Rpl19 (Large ribosomal subunit protein eL19) in Mus musculus [P84099] (entries 1 to 282 of 564)

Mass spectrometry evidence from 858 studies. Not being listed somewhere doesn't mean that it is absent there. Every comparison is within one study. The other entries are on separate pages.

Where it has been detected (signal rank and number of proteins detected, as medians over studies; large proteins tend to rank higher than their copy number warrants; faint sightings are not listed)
  Paneth cells (Mus musculus with Salmonella enterica)  #35 of 4600 (1 study)
  Paneth cells  #53 of 4600 (1 study)
  MEF cells  #62 of 5100 (1 study)
  CGR8 cells  #76 of 6000 (1 study)
  BMA3.1A7 cells  #75 of 5500 (1 study)
  RIL-175 cells  #48 of 1900 (1 study)
  paw skin  #93 of 6900 (2 studies, 82 to 100)
  peritoneal macrophages  #96 of 6800 (1 study)
  hematopoietic progenitor cells  #95 of 6600 (1 study)
  J774A.1 cells  #68 of 3200 (2 studies, 24 to 110)
  cardiac outflow tract  #100 of 6200 (1 study)
  Hoxb8 progenitor cells  #92 of 4800 (1 study)
  neuroblastoma tumor  #130 of 8200 (2 studies, 96 to 160)
  intestinal crypts  #89 of 3800 (2 studies, 20 to 160)
  immortalized bone marrow-derived macrophages  #98 of 4400 (5 studies, 41 to 800)
  pluripotent stem cells  #120 of 7000 (1 study)
  J774A.1 cells (Mus musculus with Mycobacterium smegmatis)  #37 of 430 (1 study)
  KP-1 cells  #110 of 3600 (1 study)
  induced regulatory T cells  #110 of 3800 (1 study)
  mast cells  #150 of 6600 (1 study)
  CD8+ T cells  #150 of 6500 (15 studies, middle half 110 to 290)
  primary neurons  #180 of 9200 (1 study)
  MH22a cells  #160 of 6300 (1 study)
  tenocytes  #160 of 6200 (1 study)
  small cell lung cancer cells  #160 of 5700 (1 study)
  femur  #160 of 6200 (1 study)
  blood progenitor cells  #200 of 8300 (1 study)
  embryonic stem cells  #170 of 4900 (26 studies, middle half 130 to 310)
  C2C12 cells  #190 of 6100 (2 studies, 80 to 290)
  Hepa 1-6 cells  #190 of 6100 (2 studies, 120 to 260)
  somites  #210 of 7500 (1 study)
  pelvis  #190 of 6100 (1 study)
  pancreatic epithelial cells  #180 of 5400 (1 study)
  leukemia stem cells  #200 of 6100 (2 studies, 93 to 300)
  cortical thymic epithelial cells  #140 of 2900 (1 study)
  neural stem cells  #160 of 4000 (3 studies, 120 to 340)
  cultured microglia  #220 of 7000 (1 study)
  liver-recruited macrophages  #180 of 4600 (1 study)
  IMG microglial cells  #240 of 7700 (2 studies, 85 to 390)
  pancreatic cancer cells  #230 of 7100 (1 study)
  posterior presomitic mesoderm  #230 of 7400 (1 study)
  cardiac endothelial cells  #130 of 2100 (1 study)
  LM3 cells  #210 of 5800 (1 study)
  head  #210 of 5800 (1 study)
  embryonic fibroblasts  #200 of 4800 (26 studies, middle half 130 to 280)
  calvaria  #200 of 4600 (1 study)
  intestinal epithelial cells  #260 of 7300 (1 study)
  anterior presomitic mesoderm  #260 of 7500 (1 study)
  primary myoblasts  #220 of 5000 (2 studies, 87 to 350)
  neural progenitor cells  #150 of 2400 (3 studies, 110 to 520)
  KPK cells  #190 of 3700 (1 study)
  kidney medullary cells  #200 of 4200 (1 study)
  pancreas  #170 of 2700 (5 studies, 79 to 500)
  Neuro-2a cells  #230 of 5200 (4 studies, 140 to 250)
  preCFU-E bone marrow progenitors  #220 of 4400 (1 study)
  AML cells  #240 of 5600 (1 study)
  prostate  #180 of 3100 (2 studies)
  EpH4 cells  #140 of 1800 (1 study)
  splenic red pulp macrophages  #270 of 6400 (1 study)
  CLU177 cells  #220 of 4100 (1 study)
  forearm bone  #290 of 6400 (1 study)
  pre-B cells  #200 of 3000 (2 studies)
  E0771 cells  #280 of 6000 (1 study)
  BV-2 cells  #280 of 6000 (5 studies, 120 to 340)
  Ba/F3 cells  #260 of 4900 (3 studies, 150 to 540)
  CD4+ T cells  #290 of 6100 (9 studies, middle half 240 to 440)
  RAW264.7 cells (Mus musculus with Streptococcus suis)  #200 of 2800 (1 study)
  cancer-associated fibroblasts  #280 of 5500 (1 study)
  mIMCD-3 cells  #270 of 5100 (2 studies, 160 to 370)
  intestinal organoids  #260 of 4600 (3 studies, 190 to 500)
  hippocampal neurons  #330 of 7300 (2 studies, 290 to 370)
  calvarial osteoblasts  #270 of 4800 (1 study)
  retinal progenitor cells  #270 of 4700 (1 study)
  peritoneal exudate cells  #270 of 4700 (1 study)
  osteoclasts  #230 of 3400 (1 study)
  gonadal white adipocytes  #340 of 7600 (1 study)
  proximal colon  #300 of 5900 (1 study)
  ileum  #240 of 3600 (2 studies, 180 to 300)
  cytotoxic T cells  #330 of 6600 (5 studies, 200 to 460)
  spinal cord macrophages  #370 of 8400 (1 study)
  marginal zone B cells  #280 of 4900 (1 study)
  NSC-34 cells  #320 of 6300 (1 study)
  splenic marginal zone B cells  #290 of 4900 (1 study)
  pancreatic islets  #310 of 5700 (6 studies, 180 to 2400)
  MC3T3 cells  #92 of 480 (1 study)
  circle of Willis  #260 of 4000 (1 study)
  thymus  #370 of 7800 (3 studies, 360 to 410)
  distal colon  #330 of 6000 (1 study)
  lineage-negative bone marrow cells  #280 of 4000 (1 study)
  MutuDC cells  #350 of 6400 (1 study)
  colon (Mus musculus with Citrobacter rodentium)  #310 of 4700 (1 study)
  Pfa1 embryonic fibroblasts  #200 of 1900 (1 study)
  CT26 cells  #200 of 2100 (1 study)
  fetal liver HSPCs  #280 of 3800 (1 study)
  macrophages  #330 of 5500 (2 studies, 250 to 420)
  mammary tumor cells  #240 of 2800 (2 studies, 150 to 330)
  fibroblasts  #370 of 6400 (2 studies, 360 to 370)
  T cells  #330 of 5100 (4 studies, 160 to 620)
  GT1-7 cells  #280 of 3700 (1 study)
  bone marrow-derived macrophages (Mus musculus with Mycobacterium avium)  #220 of 2100 (1 study)
  3T3-L1 adipocytes  #260 of 3000 (1 study)
  Y1 cells  #280 of 3400 (1 study)
  small intestine epithelium  #320 of 4200 (2 studies, 180 to 450)
  bone marrow-derived dendritic cells  #260 of 2900 (2 studies, 250 to 270)
  stomach  #430 of 7700 (3 studies, 340 to 2100)
  Pfa1 cells  #320 of 4100 (1 study)
  ML-1 cells  #420 of 7000 (1 study)
  bone marrow-derived dendritic cells (Mus musculus with Murine coronavirus)  #250 of 2600 (1 study)
  AML12 cells  #320 of 4100 (3 studies, 100 to 670)
  gastruloids  #360 of 5000 (1 study)
  RAW264.7 cells  #310 of 3800 (6 studies, 91 to 1100)
  NIH-3T3 cells  #330 of 4100 (10 studies, middle half 240 to 360)
  bone marrow monocytes  #330 of 4100 (1 study)
  Hoxb8-derived neutrophils  #320 of 3900 (1 study)
  muscle stem cells  #400 of 5900 (2 studies, 200 to 600)
  blastocyst  #340 of 4200 (5 studies, 140 to 370)
  bone marrow inflammatory monocytes  #440 of 6700 (1 study)
  jejunum  #390 of 5400 (3 studies, 100 to 910)
  spermatogonia  #420 of 5900 (2 studies)
  N9 microglia  #440 of 6300 (1 study)
  MPC3 cells  #280 of 2500 (1 study)
  Hoxb8-derived macrophages  #370 of 4300 (1 study)
  T-cell blasts  #370 of 4100 (1 study)
  lung tumor-derived cells  #250 of 1800 (1 study)
  back skin  #350 of 3600 (1 study)
  hippocampal CA pyramidal cell layer  #360 of 3800 (1 study)
  preMegE bone marrow progenitors  #390 of 4200 (1 study)
  submandibular gland  #370 of 3900 (1 study)
  dorsal root ganglion  #540 of 7900 (3 studies, 280 to 700)
  ileum (Mus musculus with Schistosoma mansoni)  #200 of 1100 (1 study)
  forebrain excitatory neurons  #420 of 4700 (1 study)
  activated B cells  #540 of 7800 (2 studies, 160 to 930)
  spleen  #480 of 6100 (13 studies, middle half 210 to 1100)
  spinal cord stem cell cultures  #450 of 4900 (1 study)
  embryonic cerebral cortex  #510 of 6200 (2 studies, 410 to 610)
  cortical astrocytes  #410 of 3900 (2 studies, 400 to 410)
  sciatic nerve  #520 of 6400 (5 studies, 240 to 1600)
  late 1-cell embryo  #480 of 5200 (2 studies, 440 to 510)
  C2C12 myoblasts  #270 of 1700 (1 study)
  kidney tubules  #520 of 6100 (2 studies, 490 to 550)
  skin  #340 of 2600 (4 studies, 150 to 1100)
  bEnd.3 cells  #490 of 5300 (2 studies, 450 to 530)
  intestine  #590 of 7600 (3 studies, 220 to 1600)
  colonic mucus  #270 of 1500 (1 study)
  reprogrammed hepatocytes  #420 of 3800 (1 study)
  naive CD8+ T cells  #470 of 4700 (2 studies, 410 to 540)
  cortical GFP-negative cells  #430 of 3900 (2 studies, 310 to 560)
  nucleus pulposus  #450 of 4300 (1 study)
  bone marrow  #360 of 2600 (5 studies, 250 to 1400)
  γδT17 cells  #550 of 6100 (1 study)
  dentate gyrus granule cell layer  #440 of 3700 (1 study)
  reticulocytes  #320 of 2000 (1 study)
  pancreatic cancer organoids  #520 of 5100 (1 study)
  neocortex  #530 of 5100 (1 study)
  granulosa cells  #420 of 3200 (1 study)
  natural killer cells  #510 of 4600 (1 study)
  forepaw  #440 of 3500 (1 study)
  embryo  #560 of 5400 (2 studies, 260 to 850)
  spermatocytes  #640 of 7000 (1 study)
  C2C12 myotubes  #460 of 3700 (4 studies, 160 to 720)
  splenic CD4+ T cells  #320 of 1700 (1 study)
  microglia  #580 of 5600 (10 studies, middle half 440 to 1400)
  cortical neurons  #550 of 4900 (9 studies, middle half 180 to 1100)
  naive CD4+ T cells  #490 of 3800 (3 studies, 220 to 500)
  liver  #540 of 4500 (94 studies, middle half 400 to 1100)
  preosteoclasts  #610 of 5600 (1 study)
  thoracic aorta  #730 of 7900 (1 study)
  late 2-cell embryo  #600 of 5200 (2 studies, 570 to 630)
  primary hepatocytes  #580 of 4900 (2 studies, 560 to 600)
  sublingual gland  #520 of 3900 (1 study)
  B cells  #660 of 6000 (3 studies, 510 to 750)
  Purkinje cells  #440 of 2600 (1 study)
  cerebellum  #510 of 3600 (11 studies, middle half 330 to 920)
  pericytes  #600 of 5000 (1 study)
  round spermatids  #670 of 6100 (2 studies, 640 to 700)
  immortalized macrophages  #500 of 3400 (2 studies, 170 to 840)
  MII oocytes  #620 of 5200 (3 studies, 510 to 850)
  morula  #500 of 3300 (3 studies, 270 to 1400)
  myeloid-derived suppressor cells  #160 of 340 (1 study)
  brain endothelial cells  #570 of 4300 (5 studies, 260 to 1100)
  muscle satellite cells  #460 of 2700 (1 study)
  colon  #520 of 3400 (11 studies, middle half 300 to 660)
  subcutaneous white adipose tissue  #700 of 6100 (3 studies, 660 to 3800)
  activated CD4+ T cells  #610 of 4600 (2 studies, 550 to 670)
  left ventricle  #620 of 4700 (6 studies, 460 to 2000)
  kidney glomerulus  #850 of 8800 (1 study)
  olfactory bulb  #550 of 3600 (3 studies, 330 to 1800)
  pulmonary artery smooth muscle cells  #430 of 2200 (1 study)
  adipose tissue  #740 of 6500 (1 study)
  Th17 cells  #620 of 4600 (2 studies, 300 to 940)
  brown adipose tissue  #630 of 4700 (8 studies, middle half 560 to 930)
  tail tendon  #450 of 2300 (1 study)
  bone marrow pro/pre-B cells  #610 of 4200 (1 study)
  spleen B cells  #730 of 5900 (2 studies, 560 to 900)
  colon crypt stem cells  #380 of 1600 (1 study)
  spinal cord neural stem cells  #700 of 5400 (1 study)
  bone marrow-derived macrophages  #570 of 3600 (13 studies, middle half 380 to 680)
  cecum  #630 of 4200 (1 study)
  colon epithelium (Mus musculus with Citrobacter rodentium)  #780 of 6300 (1 study)
  lymph node T cells  #830 of 7000 (1 study)
  oocytes  #440 of 2000 (8 studies, middle half 310 to 580)
  LSK hematopoietic stem and progenitor cells  #390 of 1500 (1 study)
  colon absorptive progenitor cells  #410 of 1600 (1 study)
  right ventricle  #710 of 4800 (4 studies, 450 to 2600)
  saliva  #540 of 2700 (1 study)
  lung tumor  #730 of 5000 (2 studies, 600 to 860)
  glomerulus  #670 of 4200 (5 studies, 370 to 2300)
  muscle-tendon junction  #610 of 3400 (1 study)
  gastric epithelial cells  #700 of 4400 (1 study)
  alveolar macrophages  #670 of 4000 (1 study)
  oocytes and preimplantation embryos  #540 of 2600 (1 study)
  cone photoreceptors  #360 of 1100 (1 study)
  frontal cortex  #800 of 5400 (2 studies, 320 to 1300)
  testis  #810 of 5500 (8 studies, middle half 600 to 1400)
  8-cell embryo  #690 of 3900 (2 studies, 370 to 1000)
  glomerular endothelial cells  #700 of 4000 (1 study)
  skeletal muscle  #650 of 3200 (13 studies, middle half 470 to 870)
  cortical cultures  #750 of 4200 (1 study)
  brainstem  #810 of 5000 (2 studies, 330 to 1300)
  soleus muscle  #780 of 4500 (6 studies, 360 to 1300)
  cornea  #350 of 880 (1 study)
  NCU10K cells  #730 of 3600 (1 study)
  alveolar type 2 cells  #750 of 3700 (1 study)
  colon enterocytes  #480 of 1500 (1 study)
  motor cortex  #570 of 2100 (1 study)
  cortical cultures (Mus musculus with Human alphaherpesvirus 1)  #810 of 4100 (1 study)
  colon secretory progenitor cells  #430 of 1100 (1 study)
  cortical projection neurons  #490 of 1400 (1 study)
  bone marrow neutrophils  #830 of 4000 (3 studies, 610 to 1900)
  cornea (Mus musculus with Homo sapiens)  #380 of 830 (1 study)
  lung  #940 of 5000 (21 studies, middle half 730 to 1300)
  mesangial cells  #790 of 3500 (1 study)
  heart left ventricle  #860 of 4200 (5 studies, 590 to 1400)
  dentate gyrus  #820 of 3800 (2 studies, 540 to 1100)
  epididymal white adipose tissue  #930 of 4800 (5 studies, 220 to 2300)
  tendon  #650 of 2300 (3 studies, 140 to 1200)
  colon epithelial cells  #940 of 4700 (5 studies, 310 to 1900)
  lymph node fibroblastic reticular cells  #720 of 2800 (1 study)
  spinal cord  #800 of 3400 (4 studies, 310 to 1200)
  midbrain  #990 of 5100 (1 study)
  heart  #840 of 3600 (33 studies, middle half 660 to 1300)
  ovary  #1200 of 6900 (2 studies, 860 to 1400)
  neural retina  #1100 of 6200 (2 studies)
  mini-oocytes  #1100 of 6000 (1 study)
  spleen T cells  #820 of 3300 (1 study)
  embryo head  #1200 of 7400 (1 study)
  aortic root  #710 of 2400 (1 study)
  retina  #880 of 3800 (14 studies, middle half 440 to 1200)
  gastrocnemius muscle  #840 of 3400 (5 studies, 550 to 1200)
  peritoneal mast cells  #990 of 4700 (1 study)
  hepatoma cells  #1400 of 8600 (1 study)
  hematopoietic stem cells  #580 of 1500 (3 studies, 270 to 1400)
  subcutaneous adipose tissue  #1200 of 6200 (2 studies)
  aorta  #890 of 3600 (5 studies, 830 to 1600)
  cortical neurons (Mus musculus with West Nile virus)  #1000 of 4800 (1 study)
  striatum  #1100 of 5100 (9 studies, middle half 660 to 2200)
  cardiomyocytes  #1100 of 5800 (2 studies, 1000 to 1200)
  kidney  #1100 of 5100 (23 studies, middle half 650 to 1500)
  lacrimal gland  #580 of 1500 (1 study)
  B16-F10 cells  #1300 of 7400 (1 study)
  lens fiber cells  #740 of 2300 (1 study)
  suprachiasmatic nucleus  #600 of 1500 (1 study)
  hypothalamus  #1100 of 5000 (8 studies, middle half 960 to 1800)
  hepatocytes  #990 of 3900 (5 studies, 280 to 1200)
  tibialis anterior muscle  #790 of 2500 (2 studies, 390 to 1200)
  4-cell embryo  #950 of 3600 (2 studies, 700 to 1200)
  lung adenocarcinoma cells  #1200 of 5500 (1 study)
  visceral adipose tissue  #1300 of 6300 (2 studies, 1200 to 1300)
  extensor digitorum longus muscle  #930 of 3400 (2 studies, 650 to 1200)
  blood plasma  #790 of 2400 (1 study)
  cochlea  #620 of 1500 (1 study)
  cortico-hippocampal neurons  #1000 of 3800 (1 study)
  flexor digitorum brevis muscle  #670 of 1700 (1 study)
  astrocytes  #1400 of 6800 (2 studies, 1200 to 1500)
  colon tuft cells  #480 of 830 (1 study)
  B16 cells  #1200 of 5600 (1 study)
  superior mesenteric artery  #820 of 2400 (1 study)
  blood basophils  #1000 of 3700 (1 study)
  blood myeloid cells  #1300 of 6000 (1 study)
  lung neutrophils  #1100 of 4000 (2 studies, 1000 to 1100)
  forebrain  #1200 of 4700 (2 studies, 1100 to 1300)
  ear dermis  #760 of 2000 (1 study)